## Plasmodium falciparum PF3D7_0620400 – Merozoite surface protein 10

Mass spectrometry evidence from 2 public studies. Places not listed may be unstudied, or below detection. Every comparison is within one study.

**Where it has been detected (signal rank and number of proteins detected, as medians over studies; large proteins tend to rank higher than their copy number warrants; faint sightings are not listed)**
  gametocytes: #1800 of 4300 (1 study)
  cultured cells (Plasmodium falciparum with Homo sapiens): #1700 of 2500 (1 study)
  cultured cells: #2700 of 4200 (1 study)

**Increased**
  GID2 knockout vs wild type, in Plasmodium falciparum parasites in cultured human red blood cells, whole cell lysate: 1.8× (n=5)